**HNRNPAB (Heteroous nuclear ribonucleoprotein A/B) in Equus caballus [A0A9L0SF78]**

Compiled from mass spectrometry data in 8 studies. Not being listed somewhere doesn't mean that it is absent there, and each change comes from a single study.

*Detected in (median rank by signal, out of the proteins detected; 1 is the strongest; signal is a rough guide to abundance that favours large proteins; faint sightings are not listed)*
- superficial digital flexor tendon: no. 240 of 4600 (1 study)
- common digital extensor tendon: no. 240 of 3800 (1 study)
- endometrium: no. 200 of 2000 (1 study)
- deep digital flexor tendon: no. 300 of 3900 (1 study)
- myofibroblasts: no. 310 of 3200 (1 study)
- articular cartilage: no. 600 of 3000 (1 study)
- yolk sac fluid: no. 430 of 660 (1 study)
- dental pulp: no. 530 of 880 (1 study)
- left atrium: no. 990 of 2800 (2 studies, 700 to 1300)
- right atrium: no. 1200 of 3000 (1 study)
- left ventricle: no. 1100 of 2700 (1 study)